Equus caballus PTGR3 (Prostaglandin reductase 3)

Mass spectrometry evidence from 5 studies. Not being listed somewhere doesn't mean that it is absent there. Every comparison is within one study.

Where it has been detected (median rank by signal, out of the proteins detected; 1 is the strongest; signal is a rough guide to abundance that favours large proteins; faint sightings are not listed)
  left atrium: rank 960 of 2800 (2 studies, 480 to 1400)
  right atrium: rank 1400 of 3000 (1 study)
  endometrium: rank 1300 of 2000 (1 study)
  left ventricle: rank 1500 of 2700 (1 study)
  common digital extensor tendon: rank 2200 of 3800 (1 study)
  superficial digital flexor tendon: rank 2500 of 4600 (1 study)
  myofibroblasts: rank 2100 of 3200 (1 study)

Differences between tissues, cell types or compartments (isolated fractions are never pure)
  deep digital flexor tendon vs common digital extensor tendon, in Equus caballus: 1.5x lower (n=19)